== Sqstm1 – Sequestosome-1, Rattus norvegicus ==

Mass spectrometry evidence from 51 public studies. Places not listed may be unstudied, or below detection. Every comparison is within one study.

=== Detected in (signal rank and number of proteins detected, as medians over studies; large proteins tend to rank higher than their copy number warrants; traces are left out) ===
* INS-1E cells	#1500 of 10000 (1 study)
* INS-1 cells	#1300 of 5000 (1 study)
* NR8383 cells	#1100 of 3700 (2 studies, 710 to 1500)
* PC12 cells	#1200 of 3600 (3 studies, 620 to 1800)
* cardiomyocyte-neuron co-culture	#1100 of 2500 (1 study)
* NR8383 macrophages	#840 of 1300 (1 study)
* cultured neuronal cells	#2000 of 6300 (1 study)
* visual cortex	#1200 of 1900 (1 study)
* astrocytes	#1700 of 3700 (1 study)
* medial amygdala	#2000 of 4500 (1 study)
* ovary	#1500 of 2400 (1 study)
* cardiac fibroblasts	#1700 of 2800 (1 study)
* thymus	#2100 of 3800 (1 study)
* R28 cells	#2200 of 4200 (1 study)
* cortical neurons	#2300 of 4700 (1 study)
* bone marrow mesenchymal stromal cells	#3000 of 7300 (1 study)
* spermatids	#2300 of 4200 (1 study)
* hippocampus	#3000 of 6400 (4 studies, 2200 to 5000)
* prostate	#2300 of 3900 (1 study)
* spermatocytes	#2500 of 4300 (1 study)
* brain	#2400 of 3900 (3 studies, 1800 to 3200)
* Sertoli cells	#2600 of 4400 (1 study)
* oligodendrocyte precursor cells	#2400 of 3400 (1 study)
* lateral septum	#2600 of 3800 (1 study)
* cardiomyocytes	#2700 of 4000 (3 studies, 2000 to 3000)
* submandibular gland	#3000 of 4700 (1 study)
* spinal cord	#3300 of 5700 (2 studies, 2100 to 4500)
* atrial cardiomyocytes	#3000 of 4400 (1 study)
* kidney tubules	#3500 of 5900 (1 study)
* trigeminal ganglion	#3100 of 4800 (1 study)
* liver	#3600 of 5600 (2 studies, 2600 to 4600)
* frontal cortex	#4000 of 6700 (1 study)
* right atrium	#4000 of 5700 (1 study)
* neurointermediate lobe of pituitary	#4500 of 7400 (2 studies, 4200 to 4900)
* heart	#4300 of 6400 (3 studies, 3000 to 4600)
* kidney	#4800 of 7600 (2 studies, 4500 to 5100)

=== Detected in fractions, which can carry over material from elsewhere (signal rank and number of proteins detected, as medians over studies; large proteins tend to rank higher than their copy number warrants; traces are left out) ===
* INS-1E cells, nucleus	#1000 of 9300 (1 study)
* INS-1E cells, cytoplasm	#960 of 6800 (1 study)
* INS-1E cells, membranes	#2100 of 9300 (1 study)

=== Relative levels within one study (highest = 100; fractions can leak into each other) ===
* fractions of INS-1E cells: cytoplasm 100, nucleus 94, whole 45, membranes 24

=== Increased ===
* angiotumoroid (tumor cells plus microvascular fragments) vs microvascular fragment spheroid [angiotumoroids of primary rat breast tumor cells co-cultured with adipose-derived microvascular fragments in low-attachment culture vs spheroids of rat adipose-derived microvascular fragments grown in low-attachment culture]: 1.9x (n=4)
* Rbm20 knockout vs wild type [ventricular heart tissue of 3-week-old rats]: 1.6x (n=8)
* 7-day myotubes vs undifferentiated myoblasts [membrane-enriched fraction of rat L6 myoblast cell line differentiated into myotubes]: 2.5x (n=3)
* iE-DAP (24 h) vs untreated [rat alveolar macrophage NR8383 cells]: 2.1x (n=4)
* iE-DAP with CDX vs iE-DAP alone [rat alveolar macrophage NR8383 cells]: 2x (n=4)
* ATG5 knockout vs wild type [rat PC12 cells (total cell lysate)]: 46x (n=3)

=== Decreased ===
* Tbx18 transduction vs GFP transduction [neonatal rat ventricular myocytes in culture]: 1.4x (n=5)

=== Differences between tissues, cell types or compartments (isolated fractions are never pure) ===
* cytoplasm vs total lysate [Rattus norvegicus INS-1E cells]: 1.6x higher (n=3)
* membrane fraction vs total lysate [Rattus norvegicus INS-1E cells]: 2.1x lower (n=3)
* nucleus vs total lysate [Rattus norvegicus INS-1E cells]: 2x higher (n=3)

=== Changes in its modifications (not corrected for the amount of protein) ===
* S269 phosphorylation (O08623): hyperosmotic stress vs untreated [differentiated rat L6 myotubes]: 3.1x higher (n=3)
* S354 phosphorylation (O08623): aripiprazole vs untreated [differentiated rat L6 myotubes]: 3.6x higher (n=4)
* S354 phosphorylation (O08623): hyperosmotic stress vs untreated [differentiated rat L6 myotubes]: 2.3x higher (n=3)